## PF3D7_0727900, 3'-5' exonuclease domain-containing protein in Plasmodium falciparum

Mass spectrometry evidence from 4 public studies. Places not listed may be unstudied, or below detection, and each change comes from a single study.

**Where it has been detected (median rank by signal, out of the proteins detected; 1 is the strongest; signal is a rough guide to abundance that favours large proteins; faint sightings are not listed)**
- asexual blood stage (Plasmodium falciparum with Homo sapiens) — #1500 of 5900 (1 study)
- cultured cells — #1400 of 3800 (2 studies, 960 to 1800)
- gametocytes — #2100 of 4300 (1 study)

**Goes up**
- GID2 knockout vs wild type [Plasmodium falciparum parasites in cultured human red blood cells, whole cell lysate]: 1.6x (n=5)

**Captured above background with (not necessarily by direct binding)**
- PfSAMS-GFP-BirA pull-down vs wild-type NF54 control pull-down [streptavidin pull-downs from schizont-stage Plasmodium falciparum NF54 parasites cultured in human erythrocytes]: quantified only in PfSAMS BioID (n=3)